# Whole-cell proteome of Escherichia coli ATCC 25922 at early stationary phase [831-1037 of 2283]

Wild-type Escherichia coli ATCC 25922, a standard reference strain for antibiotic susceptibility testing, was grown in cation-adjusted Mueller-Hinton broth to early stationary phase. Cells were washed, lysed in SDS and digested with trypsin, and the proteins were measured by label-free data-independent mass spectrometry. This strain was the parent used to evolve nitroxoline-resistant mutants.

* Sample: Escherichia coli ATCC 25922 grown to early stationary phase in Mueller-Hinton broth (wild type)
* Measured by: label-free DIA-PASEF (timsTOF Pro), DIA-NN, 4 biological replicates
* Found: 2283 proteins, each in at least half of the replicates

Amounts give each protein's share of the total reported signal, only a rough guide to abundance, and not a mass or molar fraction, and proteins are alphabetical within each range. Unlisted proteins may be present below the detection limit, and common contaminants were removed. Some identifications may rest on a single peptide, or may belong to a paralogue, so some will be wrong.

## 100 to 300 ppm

* acrB
* aer
* anmK
* apaG
* aphA
* apt
* aroE
* atoC
* bcsB
* bcsC
* bcsZ
* bepA
* can
* cheY
* chrR
* citF
* cnoX
* coaBC
* codA
* corC
* cpoB
* cpxA
* cysB
* cysG
* dauA
* dcp
* dcuC
* dcuR
* degS
* deoA
* dgoR
* dhaK
* diaA
* dkgA
* dmsA
* dsdX
* efeB
* elaA
* eptC
* fdnG
* fdnH
* fhlA
* fliN
* fliS
* fmt
* fnr
* folA
* folB
* folC
* folP
* frmR
* ftsA
* ftsY
* galF
* garD
* gatZ
* ghrA
* glcD
* glcF
* glpD
* glpT
* gltJ
* gltL
* gmk
* gshA
* gshB
* gss
* gudD
* hcxB
* hflD
* hflX
* hfq
* hisF
* hmp
* hscB
* hxpB
* ilvC
* iscU
* ispD
* ivy
* kdgK
* lasT
* lexA
* ligA
* lolA
* lolB
* lptE
* mazG
* mdoD
* metI
* metL
* mglA
* mnmA
* moeB
* mppA
* msrA
* mtlA
* mtlD
* mug
* murD
* murF
* mutS
* nagB
* nagC
* nagE
* nanA
* ndh
* nikA
* nlpA
* nudJ
* nuoE
* parC
* pcnB
* pdxY
* pflA
* phoU
* polA
* potA
* prc
* prfC
* prmB
* pspA
* pstS
* psuG
* ptsN
* purE
* queF
* rbsK
* rcsF
* rhlE
* ribD
* ribF
* rlmM
* rluC
* rluD
* rluF
* rob
* roxA
* rseB
* rsgA
* rsmA
* secG
* selB
* sixA
* speG
* sra
* sspB
* suhB
* thiC
* thiL
* thiM
* thyA
* tldD
* torA
* trmB
* trmD
* trpC
* trpE
* tsaD
* tyrB
* tyrR
* ung
* uspC
* uxuB
* waaF
* xthA
* yadG
* yajL
* ybcJ
* ybgC
* ybhC
* ybhG
* ybhL
* ybjD
* yceB
* yceM
* yciA
* yciC
* yciH
* ydeP
* ydgJ
* yeaO
* yecD
* yecF
* yedD
* yejK
* yfcD
* yfcH
* yffB
* ygfB
* yggN
* yggT
* yggX
* ygjR
* yhbS
* yhhJ
* yhhM
* yhhX
* yidC
* yiiM
* yjgR
* yjhU
* yjiA
* yjjI
* ynfG
* ynjE
* yoaB